TG 18:1_18:1_28:5

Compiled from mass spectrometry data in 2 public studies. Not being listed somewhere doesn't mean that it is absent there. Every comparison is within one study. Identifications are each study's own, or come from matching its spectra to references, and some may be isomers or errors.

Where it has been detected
* MIA PaCa-2 cells (Homo sapiens) | 1 study
* PANC-1 cells (Homo sapiens) | 1 study
* blood plasma (Mus musculus) | 1 study